**dnaA (Chromosomal replication initiator protein DnaA) in Escherichia coli**

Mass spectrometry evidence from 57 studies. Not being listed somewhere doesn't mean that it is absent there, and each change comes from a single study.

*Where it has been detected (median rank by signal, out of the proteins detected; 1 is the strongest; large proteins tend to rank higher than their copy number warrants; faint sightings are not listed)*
  cultured cells (Escherichia coli with Escherichia virus T7)  #530 of 2700 (1 study)
  cultured cells (Escherichia coli with Piromyces finnis)  #500 of 1600 (1 study)
  cultured cells  #860 of 1900 (47 studies, middle half 670 to 1000)
  biofilm  #990 of 2100 (2 studies, 850 to 1100)
  cultured cells (Escherichia coli with Eggerthella lenta)  #860 of 1300 (1 study)
  cultured cells (Escherichia coli with Escherichia phage hildybeyeler)  #1200 of 2400 (1 study)

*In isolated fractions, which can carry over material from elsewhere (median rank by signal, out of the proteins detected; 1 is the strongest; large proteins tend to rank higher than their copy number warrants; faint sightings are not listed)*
  cultured cells, protein aggregates  #120 of 2400 (1 study)
  cultured cells, membrane vesicles, gradient fraction 2  #70 of 760 (1 study)
  cultured cells, membrane vesicles, gradient fraction 3  #150 of 1600 (1 study)
  cultured cells, membrane vesicles  #170 of 1500 (1 study)
  cultured cells, membrane vesicles, gradient fraction 8  #200 of 2000 (1 study)
  cultured cells, membrane vesicles, gradient fraction 7  #210 of 2000 (1 study)
  cultured cells, membrane vesicles, gradient fraction 11  #200 of 1900 (1 study)
  cultured cells, membranes  #210 of 2000 (1 study)
  cultured cells, membrane vesicles, gradient fraction 6  #220 of 2000 (1 study)
  cultured cells, membrane vesicles, gradient fraction 4  #220 of 2000 (1 study)
  cultured cells, membrane vesicles, gradient fraction 5  #220 of 2000 (1 study)

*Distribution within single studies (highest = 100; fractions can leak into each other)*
  fractions of cultured cells: membrane vesicles, gradient fraction 2 100, membrane vesicles, gradient fraction 3 76, membrane vesicles, gradient fraction 4 60, membrane vesicles, gradient fraction 8 60, down to membrane vesicles, gradient fraction 6 52

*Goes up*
  Escherichia coli W3110 Δrha cells carrying a rhamnose-inducible expression vector, grown in LB | periplasmic hGH production (Hbp signal peptide) vs empty vector | 1.6× (n=3)
  Escherichia coli W3110 Δrha cells carrying a rhamnose-inducible expression vector, grown in LB | periplasmic hGH production (OmpA signal peptide) vs empty vector | 1.6× (n=3)
  Escherichia coli K-12 cells growing in LB | 45 min outgrowth vs stationary phase (0 min) | 2.6× (n=2)
  Escherichia coli K-12 cells growing in LB | 90 min outgrowth vs stationary phase (0 min) | 5.4× (n=2)
  Escherichia coli K-12 MG1655 cells grown in Gutnick minimal medium and nitrogen-starved for 24 h | sdsR deletion vs wild type | 1.3× (n=3)
  Escherichia coli K-12 MG1655 cells grown in Gutnick minimal medium and nitrogen-starved for 24 h | hfq deletion vs wild type | 1.5× (n=3)
  Escherichia coli ATCC 25922 grown to early stationary phase in Mueller-Hinton broth | nitroxoline-resistant mutant M1 vs wild type | 1.5× (n=4)
  Escherichia coli ATCC 25922 grown to early stationary phase in Mueller-Hinton broth | nitroxoline-resistant mutant M10 vs wild type | 1.6× (n=4)
  Escherichia coli K-12 MG1655 cultures | 5x rnpA49 amplification vs rnpA49 parent, both at 30 C | 2.6× (n=2)
  Escherichia coli K-12 MG1655 cultures | 5x rnpA49 amplification vs rnpA49 parent, both at 40 C | 1.8× (n=2)
  formatotrophic engineered Escherichia coli strains carrying a mevalonate pathway plasmid, grown on formate and glucose | K4M-derived strains (cnFDH) vs K4e parent (psFDH), during mevalonate production | 5.2× (n=4)
  engineered formatotrophic Escherichia coli K4 strains carrying the mevalonate pathway plasmid | K4M* strain vs K4e parental strain, during mevalonate production | 4.8× (n=4)
  engineered formatotrophic Escherichia coli K4 strains carrying the mevalonate pathway plasmid | evolved K4Me1 vs K4e parental strain, during mevalonate production | 3.7× (n=4)
  engineered formatotrophic Escherichia coli K4 strains carrying the mevalonate pathway plasmid | evolved K4Me2 vs K4e parental strain, during mevalonate production | 8× (n=4)
  engineered formatotrophic Escherichia coli K4 strains | evolved K4Me2 vs K4e parental strain | 2.6× (n=3)
  human SNU-C5 colorectal cancer cells | EPEC-1 infection (2 h) vs uninfected | 14× (n=2)
  human SNU-C5 colorectal cancer cells | EPEC-2 infection (2 h) vs uninfected | 13× (n=2)
  human SNU-C5 colorectal cancer cells | EPEC-1 TirAA infection (2 h) vs uninfected | 16× (n=2)

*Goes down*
  Escherichia coli W3110 Δrha cells carrying a rhamnose-inducible expression vector, grown in LB | periplasmic hGH production (PhoA signal peptide) vs empty vector | quantified only in empty vector (n=3)
  Escherichia coli clinical isolate FI14 cultures in LB medium | recA deletion vs wild type, both treated with ciprofloxacin | 1.6× (n=6)

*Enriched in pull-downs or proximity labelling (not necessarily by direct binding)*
  TALON pull-downs of membrane extracts from Escherichia coli BL21 cells overexpressing SecYEG | His-tagged SecYEG pull-down vs untagged SecYEG control, without cross-linking | 4× (n=4)
  photoaffinity probe streptavidin pull-downs from Escherichia coli K-12 lysate | phosphohistidine analog probe pull-down vs methyl control probe pull-down | 4.9× (n=3)
  soluble lysate of Escherichia coli on Ni-NTA columns | Resc4 pull-down vs column without bait | 3.9× (n=2)